# Proteins of mouse heart mitochondria recovered from blue native gel lanes [1-277 of 1389]

Mitochondria were isolated from the hearts of 20-week-old wild-type female mice. They were solubilized with the mild detergent dodecyl maltoside so that respiratory chain complexes stay intact, and were separated by blue native gel electrophoresis. Each lane was cut into a few slices, and the slices were digested and measured, then combined to give one profile per animal. The study examines how the mitochondrial matrix protease ClpXP renews the NADH-oxidising N-module of respiratory complex I, and these wild-type animals are its reference.

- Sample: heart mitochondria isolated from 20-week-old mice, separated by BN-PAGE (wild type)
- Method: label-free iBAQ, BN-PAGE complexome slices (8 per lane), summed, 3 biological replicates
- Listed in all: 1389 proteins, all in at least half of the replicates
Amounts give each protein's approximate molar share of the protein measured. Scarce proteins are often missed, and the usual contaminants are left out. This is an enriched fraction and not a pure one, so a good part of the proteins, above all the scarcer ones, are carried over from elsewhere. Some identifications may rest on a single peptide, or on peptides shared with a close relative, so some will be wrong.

| gene | protein | abundance (%) | seen in |
| --- | --- | --- | --- |
| Slc25a4 | ADP/ATP translocase 1 | 6.1 | 3/3 |
| Atp5f1b | ATP synthase F(1) complex catalytic subunit beta, mitochondrial | 3.6 | 3/3 |
| Atp5f1a | ATP synthase F(1) complex subunit alpha, mitochondrial | 3 | 3/3 |
| Cox6c | Cytochrome c oxidase subunit 6C | 2.4 | 3/3 |
| Ndufa4 | Cytochrome c oxidase subunit NDUFA4 | 2.3 | 3/3 |
| Mdh2 | Malate dehydrogenase, mitochondrial | 2.1 | 3/3 |
| Atp5po | ATP synthase peripheral stalk subunit OSCP, mitochondrial | 2.1 | 3/3 |
| Atp5me | ATP synthase F(0) complex subunit e, mitochondrial | 2 | 3/3 |
| Mtco2 | Cytochrome c oxidase subunit 2 | 1.8 | 3/3 |
| Aco2 | Aconitate hydratase, mitochondrial | 1.7 | 3/3 |
| Idh2 | Isocitrate dehydrogenase [NADP], mitochondrial | 1.7 | 3/3 |
| Atp5mg | ATP synthase F(0) complex subunit g, mitochondrial | 1.6 | 3/3 |
| Etfb | Electron transfer flavoprotein subunit beta | 1.6 | 3/3 |
| Uqcrc2 | Cytochrome b-c1 complex subunit 2, mitochondrial | 1.5 | 3/3 |
| Hadhb | Trifunctional enzyme subunit beta, mitochondrial | 1.5 | 3/3 |
| Cs | Citrate synthase, mitochondrial | 1.5 | 3/3 |
| Atp5c1 | ATP synthase subunit gamma | 1.4 | 3/3 |
| Atp5pd | ATP synthase peripheral stalk subunit d, mitochondrial | 1.3 | 3/3 |
| Hadha | Trifunctional enzyme subunit alpha, mitochondrial | 1.3 | 3/3 |
| Etfa | Electron transfer flavoprotein subunit alpha, mitochondrial | 1.2 | 3/3 |
| Uqcr10 | Cytochrome b-c1 complex subunit 9 | 1.2 | 3/3 |
| Uqcrc1 | Cytochrome b-c1 complex subunit 1, mitochondrial | 1.2 | 3/3 |
| Atp5mf | ATP synthase F(0) complex subunit f, mitochondrial | 1.1 | 3/3 |
| Slc25a3 | Solute carrier family 25 member 3 | 1.1 | 3/3 |
| Uqcrq | Cytochrome b-c1 complex subunit 8 | 1 | 3/3 |
| Ndufa13 | NADH dehydrogenase [ubiquinone] 1 alpha subcomplex subunit 13 | 0.97 | 3/3 |
| Acadl | Long-chain specific acyl-CoA dehydrogenase, mitochondrial | 0.93 | 3/3 |
| Uqcrb | Cytochrome b-c1 complex subunit 7 | 0.91 | 3/3 |
| Ckmt2 | Creatine kinase S-type, mitochondrial | 0.91 | 3/3 |
| Atp5f1e | ATP synthase F(1) complex subunit epsilon, mitochondrial | 0.89 | 3/3 |
| Ndufb4 | NADH dehydrogenase [ubiquinone] 1 beta subcomplex subunit 4 | 0.88 | 3/3 |
| Mtatp8 | ATP synthase F(0) complex subunit 8 | 0.85 | 3/3 |
| Atp5pb | ATP synthase peripheral stalk subunit b, mitochondrial | 0.81 | 3/3 |
| Atp5mk | ATP synthase F(0) complex subunit k, mitochondrial | 0.76 | 3/3 |
| Uqcrfs1 | Cytochrome b-c1 complex subunit Rieske, mitochondrial | 0.69 | 3/3 |
| Cox6b1 | Cytochrome c oxidase subunit 6B1 | 0.69 | 3/3 |
| Got2 | Aspartate aminotransferase, mitochondrial | 0.68 | 3/3 |
| Acaa2 | 3-ketoacyl-CoA thiolase, mitochondrial | 0.64 | 3/3 |
| Cox7a1 | Cytochrome c oxidase subunit 7A1, mitochondrial | 0.64 | 3/3 |
| Cox4i1 | Cytochrome c oxidase subunit 4 isoform 1, mitochondrial | 0.62 | 3/3 |
| Hadh | Hydroxyacyl-coenzyme A dehydrogenase, mitochondrial | 0.61 | 3/3 |
| Ndufs1 | NADH-ubiquinone oxidoreductase 75 kDa subunit, mitochondrial | 0.6 | 3/3 |
| Cyc1 | Cytochrome c1, heme protein, mitochondrial | 0.59 | 3/3 |
| Ndufb6 | NADH dehydrogenase [ubiquinone] 1 beta subcomplex subunit 6 | 0.59 | 3/3 |
| Sdha | Succinate dehydrogenase [ubiquinone] flavoprotein subunit, mitochondrial | 0.58 | 3/3 |
| Ndufa12 | NADH dehydrogenase [ubiquinone] 1 alpha subcomplex subunit 12 | 0.57 | 3/3 |
| Atp5mj | ATP synthase F(0) complex subunit j, mitochondrial | 0.56 | 3/3 |
| Slc25a11 | Mitochondrial 2-oxoglutarate/malate carrier protein | 0.55 | 3/3 |
| Acadm | Medium-chain specific acyl-CoA dehydrogenase, mitochondrial | 0.52 | 3/3 |
| Eci1 | Enoyl-CoA delta isomerase 1, mitochondrial | 0.51 | 3/3 |
| Sdhb | Succinate dehydrogenase [ubiquinone] iron-sulfur subunit, mitochondrial | 0.49 | 3/3 |
| Ndufv1 | NADH dehydrogenase [ubiquinone] flavoprotein 1, mitochondrial | 0.48 | 3/3 |
| Ndufa5 | NADH dehydrogenase [ubiquinone] 1 alpha subcomplex subunit 5 | 0.46 | 3/3 |
| Ndufc2 | NADH dehydrogenase [ubiquinone] 1 subunit C2 | 0.45 | 3/3 |
| Sod2 | Superoxide dismutase [Mn], mitochondrial | 0.44 | 3/3 |
| Cox7c | Cytochrome c oxidase subunit 7C, mitochondrial | 0.43 | 3/3 |
| Cycs | Cytochrome c, somatic | 0.43 | 3/3 |
| Vdac1 | Non-selective voltage-gated ion channel VDAC1 | 0.43 | 3/3 |
| Ndufa3 | NADH dehydrogenase [ubiquinone] 1 alpha subcomplex subunit 3 | 0.43 | 3/3 |
| Nnt | NAD(P) transhydrogenase, mitochondrial | 0.43 | 3/3 |
| Idh3a | Isocitrate dehydrogenase [NAD] subunit alpha, mitochondrial | 0.43 | 3/3 |
| Ndufb3 | NADH dehydrogenase [ubiquinone] 1 beta subcomplex subunit 3 | 0.41 | 3/3 |
| Etfdh | Electron transfer flavoprotein-ubiquinone oxidoreductase, mitochondrial | 0.41 | 3/3 |
| Acsl1 | Long-chain-fatty-acid--CoA ligase 1 | 0.41 | 3/3 |
| Ndufb5 | NADH dehydrogenase [ubiquinone] 1 beta subcomplex subunit 5, mitochondrial | 0.39 | 3/3 |
| Ndufb10 | NADH dehydrogenase [ubiquinone] 1 beta subcomplex subunit 10 | 0.39 | 3/3 |
| Ndufb9 | NADH dehydrogenase [ubiquinone] 1 beta subcomplex subunit 9 | 0.39 | 3/3 |
| Hbb-b1 | Hemoglobin subunit beta-1 | 0.39 | 3/3 |
| Ndufa11 | NADH dehydrogenase [ubiquinone] 1 alpha subcomplex subunit 11 | 0.39 | 3/3 |
| Ndufa6 | NADH dehydrogenase [ubiquinone] 1 alpha subcomplex subunit 6 | 0.38 | 3/3 |
| Ndufa2 | NADH dehydrogenase [ubiquinone] 1 alpha subcomplex subunit 2 | 0.37 | 3/3 |
| Atp5f1d | ATP synthase F(1) complex subunit delta, mitochondrial | 0.37 | 3/3 |
| Mtatp6 | ATP synthase F(0) complex subunit a | 0.37 | 3/3 |
| Ndufa8 | NADH dehydrogenase [ubiquinone] 1 alpha subcomplex subunit 8 | 0.37 | 3/3 |
| Ogdh | 2-oxoglutarate dehydrogenase complex component E1 | 0.35 | 3/3 |
| Acat1 | Acetyl-CoA acetyltransferase, mitochondrial | 0.35 | 3/3 |
| Ndufs5 | NADH dehydrogenase [ubiquinone] iron-sulfur protein 5 | 0.35 | 3/3 |
| Mpc2 | Mitochondrial pyruvate carrier 2 | 0.34 | 3/3 |
| Suclg1 | Succinate--CoA ligase [ADP/GDP-forming] subunit alpha, mitochondrial | 0.34 | 3/3 |
| Ndufa9 | NADH dehydrogenase [ubiquinone] 1 alpha subcomplex subunit 9, mitochondrial | 0.33 | 3/3 |
| Pdha1 | Pyruvate dehydrogenase E1 component subunit alpha, somatic form, mitochondrial | 0.32 | 3/3 |
| Ndufs2 | NADH dehydrogenase [ubiquinone] iron-sulfur protein 2, mitochondrial | 0.32 | 3/3 |
| Nipsnap2 | Protein NipSnap homolog 2 | 0.32 | 3/3 |
| Decr1 | 2,4-dienoyl-CoA reductase [(3E)-enoyl-CoA-producing], mitochondrial | 0.31 | 3/3 |
| Acadvl | Very long-chain specific acyl-CoA dehydrogenase, mitochondrial | 0.31 | 3/3 |
| Pdhb | Pyruvate dehydrogenase E1 component subunit beta, mitochondrial | 0.31 | 3/3 |
| Ndufa10 | NADH dehydrogenase [ubiquinone] 1 alpha subcomplex subunit 10, mitochondrial | 0.31 | 3/3 |
| Fh | Fumarate hydratase, mitochondrial | 0.31 | 3/3 |
| Ndufs3 | NADH dehydrogenase [ubiquinone] iron-sulfur protein 3, mitochondrial | 0.31 | 3/3 |
| Mt-Cyb | Cytochrome b | 0.3 | 3/3 |
| Ndufb7 | NADH dehydrogenase [ubiquinone] 1 beta subcomplex subunit 7 | 0.3 | 3/3 |
| Oxct1 | Succinyl-CoA:3-ketoacid coenzyme A transferase 1, mitochondrial | 0.3 | 3/3 |
| Echs1 | Enoyl-CoA hydratase, mitochondrial | 0.3 | 3/3 |
| Acot13 | Acyl-coenzyme A thioesterase 13 | 0.29 | 3/3 |
| Vdac2 | Non-selective voltage-gated ion channel VDAC2 | 0.29 | 3/3 |
| Sucla2 | Succinate--CoA ligase [ADP-forming] subunit beta, mitochondrial | 0.28 | 3/3 |
| Hspe1 | 10 kDa heat shock protein, mitochondrial | 0.27 | 3/3 |
| Dlst | Dihydrolipoyllysine-residue succinyltransferase component of 2-oxoglutarate dehydrogenase complex, mitochondrial | 0.27 | 3/3 |
| Cox5a | Cytochrome c oxidase subunit 5A, mitochondrial | 0.26 | 3/3 |
| Ndufs7 | NADH dehydrogenase [ubiquinone] iron-sulfur protein 7, mitochondrial | 0.25 | 3/3 |
| Cisd1 | CDGSH iron-sulfur domain-containing protein 1 | 0.25 | 3/3 |
| Ndufb8 | NADH dehydrogenase [ubiquinone] 1 beta subcomplex subunit 8, mitochondrial | 0.25 | 3/3 |
| Slc25a20 | Mitochondrial carnitine/acylcarnitine carrier protein | 0.24 | 3/3 |
| mt-Co3 | Cytochrome c oxidase subunit 3 | 0.23 | 3/3 |
| Gatd3 | Glutamine amidotransferase-like class 1 domain-containing protein 3, mitochondrial | 0.23 | 3/3 |
| Ndufa1 | NADH dehydrogenase [ubiquinone] 1 alpha subcomplex subunit 1 | 0.23 | 3/3 |
| Ndufs8 | NADH dehydrogenase [ubiquinone] iron-sulfur protein 8, mitochondrial | 0.23 | 3/3 |
| Hspd1 | 60 kDa heat shock protein, mitochondrial | 0.23 | 3/3 |
| Ndufa7 | NADH dehydrogenase [ubiquinone] 1 alpha subcomplex subunit 7 | 0.22 | 3/3 |
| Hspa9 | Stress-70 protein, mitochondrial | 0.22 | 3/3 |
| Cox7b | Cytochrome c oxidase subunit 7B, mitochondrial | 0.22 | 3/3 |
| Ndufb11 | NADH dehydrogenase [ubiquinone] 1 beta subcomplex subunit 11, mitochondrial | 0.21 | 3/3 |
| H2ac12/H2aj/H2ac15/… | Histone H2A type 1-H | 0.21 | 3/3 |
| H3c2 | Histone H3.2 | 0.2 | 3/3 |
| H3c1 | Histone H3.1 | 0.2 | 3/3 |
| Mpc1 | Mitochondrial pyruvate carrier 1 | 0.19 | 3/3 |
| Mtnd1 | NADH-ubiquinone oxidoreductase chain 1 | 0.19 | 3/3 |
| Cox6a2 | Cytochrome c oxidase subunit 6A2, mitochondrial | 0.19 | 3/3 |
| Ivd | Isovaleryl-CoA dehydrogenase, mitochondrial | 0.19 | 3/3 |
| Sdhc | Succinate dehydrogenase cytochrome b560 subunit, mitochondrial | 0.19 | 3/3 |
| Vdac3 | Non-selective voltage-gated ion channel VDAC3 | 0.18 | 3/3 |
| Slc25a5 | ADP/ATP translocase 2 | 0.18 | 3/3 |
| Mgst3 | Glutathione S-transferase 3, mitochondrial | 0.18 | 3/3 |
| Cpt2 | Carnitine O-palmitoyltransferase 2, mitochondrial | 0.17 | 3/3 |
| Aldh6a1 | Methylmalonate-semialdehyde/malonate-semialdehyde dehydrogenase [acylating], mitochondrial | 0.17 | 3/3 |
| Ech1 | Delta(3,5)-Delta(2,4)-dienoyl-CoA isomerase, mitochondrial | 0.17 | 3/3 |
| Dld | Dihydrolipoyl dehydrogenase, mitochondrial | 0.17 | 3/3 |
| Cpt1b | Carnitine O-palmitoyltransferase 1, muscle isoform | 0.17 | 3/3 |
| Ndufs4 | NADH dehydrogenase [ubiquinone] iron-sulfur protein 4, mitochondrial | 0.16 | 3/3 |
| Hba | Hemoglobin subunit alpha | 0.16 | 3/3 |
| Acads | Short-chain specific acyl-CoA dehydrogenase, mitochondrial | 0.16 | 3/3 |
| H2ac20/Hist2h2aa1/H2ac21 | Histone H2A type 2-C | 0.16 | 3/3 |
| Slc25a13 | Electrogenic aspartate/glutamate antiporter SLC25A13, mitochondrial | 0.16 | 3/3 |
| Immt | MICOS complex subunit Mic60 | 0.16 | 3/3 |
| Acot2/Acot1 | Acyl-coenzyme A thioesterase 2, mitochondrial | 0.15 | 3/3 |
| Cox5b | Cytochrome c oxidase subunit 5B, mitochondrial | 0.15 | 3/3 |
| Aldh2 | Aldehyde dehydrogenase, mitochondrial | 0.14 | 3/3 |
| Phb1 | Prohibitin 1 | 0.14 | 3/3 |
| Crat | Carnitine O-acetyltransferase | 0.14 | 3/3 |
| Rplp1 | Large ribosomal subunit protein P1 | 0.13 | 3/3 |
| Eif5a | Eukaryotic translation initiation factor 5A-1 | 0.13 | 3/3 |
| Cox7a2 | Cytochrome c oxidase subunit 7A2, mitochondrial | 0.13 | 3/3 |
| Idh3g | Isocitrate dehydrogenase [NAD] subunit gamma 1, mitochondrial | 0.12 | 3/3 |
| Idh3b | Isocitrate dehydrogenase [NAD] subunit, mitochondrial | 0.12 | 3/3 |
| Phb2 | Prohibitin-2 | 0.12 | 3/3 |
| Senp6 | SUMO/sentrin specific peptidase 6 | 0.11 | 3/3 |
| Slc25a12 | Electrogenic aspartate/glutamate antiporter SLC25A12, mitochondrial | 0.1 | 3/3 |
| H4c1 | Histone H4 | 0.1 | 3/3 |
| Acss1 | Acetyl-coenzyme A synthetase 2-like, mitochondrial | 0.1 | 3/3 |
| Tuba1b | Tubulin alpha-1B chain | 0.098 | 3/3 |
| Sdhd | Succinate dehydrogenase [ubiquinone] cytochrome b small subunit, mitochondrial | 0.097 | 3/3 |
| Atp2a2 | Sarcoplasmic/endoplasmic reticulum calcium ATPase 2 | 0.095 | 3/3 |
| H3-3a/H3-5 | Histone H3.3 | 0.093 | 3/3 |
| Mtco1 | Cytochrome c oxidase subunit 1 | 0.093 | 3/3 |
| Prdx5 | Peroxiredoxin-5, mitochondrial | 0.093 | 3/3 |
| Tufm | Elongation factor Tu, mitochondrial | 0.092 | 3/3 |
| Atp5pf | ATP synthase peripheral stalk subunit F6, mitochondrial | 0.085 | 3/3 |
| Npm1 | Nucleophosmin | 0.083 | 3/3 |
| Micos10 | MICOS complex subunit Mic10 | 0.083 | 3/3 |
| Actc1/Acta2/Actg2/… | Actin, alpha cardiac muscle 1 | 0.083 | 3/3 |
| Hsd17b10 | 3-hydroxyacyl-CoA dehydrogenase type-2 | 0.082 | 3/3 |
| Pccb | Propionyl-CoA carboxylase beta chain, mitochondrial | 0.081 | 3/3 |
| Tpm1 | Tropomyosin alpha-1 chain | 0.08 | 3/3 |
| mt-Nd3 | NADH-ubiquinone oxidoreductase chain 3 | 0.08 | 3/3 |
| Mtnd4 | NADH-ubiquinone oxidoreductase chain 4 | 0.079 | 3/3 |
| Ndufb2 | NADH dehydrogenase [ubiquinone] 1 beta subcomplex subunit 2, mitochondrial | 0.076 | 3/3 |
| Bcat2 | Branched-chain-amino-acid aminotransferase, mitochondrial | 0.074 | 3/3 |
| Ndufv2 | NADH dehydrogenase [ubiquinone] flavoprotein 2, mitochondrial | 0.073 | 3/3 |
| Dhrs4 | Dehydrogenase/reductase SDR family member 4 | 0.073 | 3/3 |
| Samm50 | Sorting and assembly machinery component 50 homolog | 0.07 | 3/3 |
| Pcca | Propionyl-CoA carboxylase alpha chain, mitochondrial | 0.068 | 3/3 |
| Eno3 | Beta-enolase | 0.067 | 3/3 |
| Gstk1 | Glutathione S-transferase kappa 1 | 0.065 | 3/3 |
| Aifm1 | Apoptosis-inducing factor 1, mitochondrial | 0.064 | 3/3 |
| Srl | Sarcalumenin | 0.064 | 3/3 |
| Aldh4a1 | Delta-1-pyrroline-5-carboxylate dehydrogenase, mitochondrial | 0.064 | 3/3 |
| Bdh1 | D-beta-hydroxybutyrate dehydrogenase, mitochondrial | 0.062 | 3/3 |
| Set | Protein SET | 0.062 | 3/3 |
| Rps12 | Small ribosomal subunit protein eS12 | 0.059 | 3/3 |
| Mtnd5 | NADH-ubiquinone oxidoreductase chain 5 | 0.058 | 3/3 |
| Reep5 | Receptor expression-enhancing protein 5 | 0.052 | 3/3 |
| Cd36 | Platelet glycoprotein 4 | 0.051 | 3/3 |
| Apoo | MICOS complex subunit Mic26 | 0.051 | 3/3 |
| Coq9 | Ubiquinone biosynthesis protein COQ9, mitochondrial | 0.051 | 3/3 |
| Chchd3 | MICOS complex subunit Mic19 | 0.05 | 3/3 |
| Pdk2 | [Pyruvate dehydrogenase (acetyl-transferring)] kinase isozyme 2, mitochondrial | 0.05 | 3/3 |
| Hibadh | 3-hydroxyisobutyrate dehydrogenase, mitochondrial | 0.05 | 3/3 |
| Acad12 | Acyl-Coenzyme A dehydrogenase family, member 12 | 0.05 | 3/3 |
| Hist1h2bp/H2bc12/H2bc4/… | Histone H2B type 1-P | 0.049 | 3/3 |
| Ppif | Peptidyl-prolyl cis-trans isomerase F, mitochondrial | 0.049 | 3/3 |
| Prss3b | trypsin | 0.048 | 3/3 |
| Oat | Ornithine aminotransferase, mitochondrial | 0.045 | 3/3 |
| Ldhb | L-lactate dehydrogenase B chain | 0.045 | 3/3 |
| Fam162a | Protein FAM162A | 0.044 | 3/3 |
| Uqcrh | Cytochrome b-c1 complex subunit 6, mitochondrial | 0.043 | 3/3 |
| Tnnt2 | Troponin T, cardiac muscle | 0.042 | 3/3 |
| Mtch2 | Mitochondrial carrier homolog 2 | 0.041 | 3/3 |
| Gadl1 | Acidic amino acid decarboxylase GADL1 | 0.041 | 3/3 |
| Ndufab1 | Acyl carrier protein, mitochondrial | 0.039 | 3/3 |
| Hnrnpa1 | Heterogeneous nuclear ribonucleoprotein A1 | 0.039 | 3/3 |
| Tubb5 | Tubulin beta-5 chain | 0.039 | 3/3 |
| Mtfp1 | Mitochondrial fission process protein 1 | 0.038 | 3/3 |
| Pln | Phospholamban | 0.038 | 3/3 |
| Eci2 | Enoyl-CoA delta isomerase 2 | 0.038 | 3/3 |
| Icam2 | Intercellular adhesion molecule 2 | 0.037 | 3/3 |
| Prdx3 | Thioredoxin-dependent peroxide reductase, mitochondrial | 0.037 | 3/3 |
| Uqcr11 | Cytochrome b-c1 complex subunit 10 | 0.036 | 3/3 |
| Macrod1 | ADP-ribose glycohydrolase MACROD1 | 0.036 | 3/3 |
| Ogdhl | 2-oxoglutarate dehydrogenase-like, mitochondrial | 0.035 | 3/3 |
| Glud1 | Glutamate dehydrogenase 1, mitochondrial | 0.035 | 3/3 |
| Hibch | 3-hydroxyisobutyryl-CoA hydrolase, mitochondrial | 0.034 | 3/3 |
| Opa3 | Optic atrophy 3 protein homolog | 0.034 | 3/3 |
| Casq2 | Calsequestrin-2 | 0.033 | 3/3 |
| S100a6 | Protein S100-A6 | 0.032 | 3/3 |
| Cbr4 | 3-oxoacyl-[acyl-carrier-protein] reductase | 0.032 | 3/3 |
| Mccc2 | Methylcrotonoyl-CoA carboxylase beta chain, mitochondrial | 0.032 | 3/3 |
| Igkc | Immunoglobulin kappa constant | 0.032 | 2/3 |
| Mybpc3 | Myosin-binding protein C, cardiac-type | 0.031 | 3/3 |
| Suclg2 | Succinate--CoA ligase [GDP-forming] subunit beta, mitochondrial | 0.031 | 3/3 |
| Ptma | Prothymosin alpha | 0.031 | 3/3 |
| Sdr39u1 | Epimerase family protein SDR39U1 | 0.031 | 3/3 |
| Aldh5a1 | Succinate-semialdehyde dehydrogenase, mitochondrial | 0.031 | 3/3 |
| Acad9 | Complex I assembly factor ACAD9, mitochondrial | 0.03 | 3/3 |
| Bsg | Basigin | 0.03 | 3/3 |
| Alb | Albumin | 0.029 | 3/3 |
| Ndufs6 | NADH dehydrogenase [ubiquinone] iron-sulfur protein 6, mitochondrial | 0.029 | 3/3 |
| Eef1a1 | Elongation factor 1-alpha 1 | 0.029 | 3/3 |
| Grpel1 | GrpE protein homolog 1, mitochondrial | 0.029 | 3/3 |
| S100a11 | Protein S100-A11 | 0.029 | 3/3 |
| Pkm | Pyruvate kinase PKM | 0.029 | 3/3 |
| Ppa2 | Inorganic pyrophosphatase 2, mitochondrial | 0.028 | 3/3 |
| Coq6 | Ubiquinone biosynthesis monooxygenase COQ6, mitochondrial | 0.028 | 3/3 |
| Acadsb | Short/branched chain specific acyl-CoA dehydrogenase, mitochondrial | 0.028 | 3/3 |
| Kyat3 | Kynurenine--oxoglutarate transaminase 3 | 0.028 | 3/3 |
| Hnrnpa2b1 | Heterogeneous nuclear ribonucleoproteins A2/B1 | 0.027 | 3/3 |
| Myom2 | Myomesin 2 | 0.027 | 3/3 |
| Tmem256 | Transmembrane protein 256 | 0.027 | 3/3 |
| Lrpprc | Leucine-rich PPR motif-containing protein, mitochondrial | 0.026 | 3/3 |
| Hnrnpc | Heterogeneous nuclear ribonucleoproteins C1/C2 | 0.025 | 3/3 |
| Atp1a1 | Sodium/potassium-transporting ATPase subunit alpha-1 | 0.025 | 3/3 |
| Hsd17b8 | (3R)-3-hydroxyacyl-CoA dehydrogenase | 0.025 | 3/3 |
| Coq8a | Atypical kinase COQ8A, mitochondrial | 0.024 | 3/3 |
| H2az2/H2az1 | Histone H2A.V | 0.024 | 3/3 |
| Rpl5 | Large ribosomal subunit protein uL18 | 0.024 | 3/3 |
| Maob | Amine oxidase [flavin-containing] B | 0.023 | 3/3 |
| Tmem65 | Transmembrane protein 65 | 0.022 | 3/3 |
| Hspa5 | Endoplasmic reticulum chaperone BiP | 0.022 | 3/3 |
| Mccc1 | Methylcrotonoyl-CoA carboxylase subunit alpha, mitochondrial | 0.021 | 3/3 |
| Me3 | NADP-dependent malic enzyme, mitochondrial | 0.021 | 3/3 |
| Clybl | Citramalyl-CoA lyase, mitochondrial | 0.021 | 3/3 |
| B2m | Beta-2-microglobulin | 0.02 | 2/3 |
| Ak3 | GTP:AMP phosphotransferase AK3, mitochondrial | 0.02 | 3/3 |
| Atp1b1 | Sodium/potassium-transporting ATPase subunit beta-1 | 0.02 | 3/3 |
| Trap1 | Heat shock protein 75 kDa, mitochondrial | 0.02 | 3/3 |
| Atp5if1 | ATPase inhibitor, mitochondrial | 0.02 | 3/3 |
| Gapdh | Glyceraldehyde-3-phosphate dehydrogenase | 0.02 | 3/3 |
| Ckm | Creatine kinase M-type | 0.02 | 3/3 |
| Apool | MICOS complex subunit Mic27 | 0.02 | 3/3 |
| Auh | Methylglutaconyl-CoA hydratase, mitochondrial | 0.019 | 3/3 |
| C1qbp | Complement component 1 Q subcomponent-binding protein, mitochondrial | 0.019 | 3/3 |
| Anxa2 | Annexin A2 | 0.019 | 3/3 |
| Iars2 | Isoleucine--tRNA ligase, mitochondrial | 0.019 | 3/3 |
| Pcolce | Procollagen C-endopeptidase enhancer 1 | 0.019 | 3/3 |
| Lonp1 | Lon protease homolog, mitochondrial | 0.018 | 3/3 |
| Gcdh | Glutaryl-CoA dehydrogenase, mitochondrial | 0.018 | 3/3 |
| Tpi1 | Triosephosphate isomerase | 0.018 | 3/3 |
| Eno1 | Alpha-enolase | 0.018 | 3/3 |
| Hint2 | Adenosine 5'-monophosphoramidase HINT2 | 0.018 | 3/3 |
| Tmem14c | Transmembrane protein 14C | 0.018 | 3/3 |
| Slc25a42 | Mitochondrial coenzyme A transporter SLC25A42 | 0.018 | 3/3 |
| Rps23 | Small ribosomal subunit protein uS12 | 0.017 | 3/3 |
| Btf3 | Transcription factor BTF3 | 0.017 | 3/3 |
| Pdk1 | [Pyruvate dehydrogenase (acetyl-transferring)] kinase isozyme 1, mitochondrial | 0.017 | 3/3 |
| Acad8 | Isobutyryl-CoA dehydrogenase, mitochondrial | 0.017 | 3/3 |
| Gfm1 | Elongation factor G, mitochondrial | 0.017 | 3/3 |
| Lypla1 | Acyl-protein thioesterase 1 | 0.017 | 3/3 |
| Mtx2 | Metaxin-2 | 0.017 | 3/3 |

The most abundant rows are the ADP/ATP translocase ANT1 (Slc25a4) and subunits of ATP synthase and cytochrome c oxidase. Close behind are complex III subunits, citric acid cycle enzymes (malate dehydrogenase, aconitase, citrate synthase), fatty acid oxidation enzymes (trifunctional enzyme, acyl-CoA dehydrogenases, electron transfer flavoprotein) and the sarcomeric mitochondrial creatine kinase Ckmt2, as expected for cardiac mitochondria that burn mostly fatty acids. Values are each protein's share of the summed molar signal, not absolute amounts. Recovery depends on solubility and migration in the native gel, and traces of sarcomeric proteins such as Mybpc3 are carryover from the tissue.